Acidic and lipid metabolites in sheep rumen fluid (negative-mode LC-MS)

Fluid from the rumen, the fermentation compartment of the sheep stomach, was taken at necropsy from healthy hay-fed animals of several breeds and both sexes and cleared of solids. Rumen microbes degrade plant fibre, protein and phenolic compounds, so the fluid mixes feed-derived and microbially produced molecules. This panel covers fatty acids, organic acids, nucleotides and phenolics detected by negative-ion reverse-phase mass spectrometry.

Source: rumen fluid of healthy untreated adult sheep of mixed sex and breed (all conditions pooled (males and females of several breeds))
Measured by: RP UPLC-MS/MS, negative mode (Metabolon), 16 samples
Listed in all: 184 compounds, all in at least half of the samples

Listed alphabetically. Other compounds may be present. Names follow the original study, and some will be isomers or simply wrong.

1-Methyl-beta-carboline-3-carboxylic acid
13-HODE or 9-HODE
18-Methylnonadecanoic acid
2',3'-Cyclic GMP — found in 11 of 16
2'-AMP — found in 11 of 16
2'-Deoxyuridine
2'-GMP (tentative) — found in 9 of 16
2'-O-Methylguanosine
2'-O-Methyluridine
2'-UMP (tentative) — found in 8 of 16
2,4,6-Trihydroxybenzoic acid
2,6-Dihydroxybenzoic acid
2-Hydroxy-3-methylvaleric acid — found in 10 of 16
2-Hydroxyarachidic acid (tentative)
2-Hydroxybehenic acid
2-Hydroxyheptanoic acid (tentative)
2-Hydroxyhexanoic acid — found in 9 of 16
2-Hydroxyisocaproic acid — found in 10 of 16
2-Hydroxynervonic acid (tentative)
2-Hydroxypalmitic acid
2-Hydroxyphenylacetic acid
2-Hydroxysebacic acid
2-Hydroxystearic acid
2-Methylcitric acid or Homocitric acid
2-Oxindole-3-acetic acid
3'-AMP
3'-GMP
3'-UMP
3-(2-Hydroxyphenyl)propionic acid
3-(3-Hydroxyphenyl)propionic acid
3-(4-Hydroxyphenyl)propionic acid
3-Carboxyadipic acid
3-Dehydrodeoxycholic acid — found in 12 of 16
3-Hydroxy-3-phenylpropanoic acid — found in 12 of 16
3-Hydroxyarachidic acid (tentative) — found in 13 of 16
3-Hydroxybehenic acid (tentative) — found in 13 of 16
3-Hydroxybenzoic acid
3-Hydroxydodecanedioic acid (tentative)
3-Hydroxyisonicotinic acid
3-Hydroxystearic acid
3-Indoleglyoxylic acid
3-Methyl-2-oxobutanoic acid
3-Methyl-2-oxopentanoic acid — found in 8 of 16
3-Methylhexanoic acid — found in 8 of 16
3-Phenylpropanoic acid
4-Acetamidobenzoic acid
4-Hydroxybenzaldehyde — found in 10 of 16
4-Hydroxycinnamic acid
4-Hydroxyphenylacetic acid
4-Hydroxyphenyllactic acid
4-Hydroxyphenylpyruvic acid
4-Methyl-2-oxopentanoic acid
4-Methylhexanoic acid
4-Phenylbutyric acid
4-Pyridoxic acid
4-Quinolinecarboxylic acid
5,6-Dihydrouridine
5-Hydroxydecanoic acid
5-Hydroxyhexanoic acid
5-Methylhexanoic acid
5-Methyluridine — found in 13 of 16
7-Ketodeoxycholic acid
8-Hydroxyoctanoic acid
9,10-DiHOME
Aconitic acid
Adenosine 3',5'-diphosphate — found in 12 of 16
Azelaic acid
Benzoic acid
beta-Citrylglutamic acid
Biotin
Butyric acid or Isobutyric acid
Caffeic acid
Catechol sulfate — found in 9 of 16
CDP
Cholic acid
Chrysoeriol
Cinnamic acid
Citric acid
Cortisone — found in 13 of 16
Deoxycholic acid
Deoxyguanosine
Deoxyinosine
Dihydroferulic acid
Docosanedioic acid
Dodecanedioic acid
dTMP — found in 10 of 16
Eicosanedioic acid
Enterolactone
FA 10:0
FA 12:0
FA 12:1
FA 15:0
FA 16:1;DC (tentative)
FA 17:0
FA 19:0
FA 20:0
FA 22:1
FA 6:0
FA 7:0
FA 8:0
Ferulic acid
FMN
GDP — found in 13 of 16
Glycerol
Guanine
Hexadecanedioic acid
Histidine
Hypoxanthine
Indole-3-carboxylic acid — found in 12 of 16
Indoleacetic acid
Indolelactic acid
Indolepropionic acid
Inosine — found in 13 of 16
Isocaproic acid
Isoleucylglycine
Isovaleric acid
Isovalerylglycine
Kynurenic acid
Leucylalanine
LPE 16:0
LPE 18:0 — found in 9 of 16
LPE P-16:0 (tentative) — found in 12 of 16
LPG 16:0 (tentative)
Methionine
MG 16:0;O (tentative) — found in 13 of 16
N-Acetylglycine
N-Acetylisoleucine
N-Acetylleucine
N-Acetylmethionine
N-Acetylmuramic acid
N-Acetylphenylalanine
N-Acetyltaurine — found in 11 of 16
N-Acetylthreonine
N-Acetyltryptophan
N-Acetyltyrosine
N-Acetylvaline
N-Butyrylisoleucine
N-Butyrylleucine
N-Butyrylphenylalanine
N-delta-Acetylornithine
N-Formylanthranilic acid — found in 12 of 16
N-Formylmethionine — found in 9 of 16
N-Formylphenylalanine
N-Lactoyl isoleucine — found in 11 of 16
N-Lactoyl tyrosine — found in 8 of 16
N-Methylhydantoin
N-Palmitoylserine — found in 8 of 16
N6-Succinyladenosine — found in 13 of 16
Nonadecanoic acid
Nonanoic acid
Oleoyl ethanolamide — found in 12 of 16
p-Cresol
p-Cresol sulfate
Pantoic acid — found in 10 of 16
Pantothenic acid
Pentadecanoic acid
Phenylacetic acid
Phenylacetylalanine — found in 13 of 16
Phenylacetylphenylalanine — found in 8 of 16
Phenyllactic acid
Phytanic acid
Picolinoylglycine
Pseudouridine
Pyroglutamic acid
Sebacic acid
Sulfate (tentative)
Taurochenodeoxycholic acid — found in 8 of 16
Taurocholic acid
Tetradecanedioic acid
Threonylphenylalanine
Thymidine
Thymine
UDP
Undecanedioic acid
Undecanoic acid
Uridine
Uridylyl-(3'-5')-uridine — found in 8 of 16
Ursocholic acid — found in 10 of 16
Val-Val-Ala
Valeric acid
Valine
Vanillactic acid
Vanilloylglycine — found in 11 of 16
Xanthosine

Branched-chain and short-chain acids typical of microbial fermentation, such as isovaleric, valeric, butyric and 2-methylbutyrate-related keto acids, appear alongside odd-chain fatty acids (FA 15:0, FA 17:0) characteristic of rumen bacteria. Forage phenolics and their microbial reduction products, including ferulic, caffeic and dihydroferulic acids and several hydroxyphenylpropionic acids, are also detected, as is the lignan metabolite enterolactone.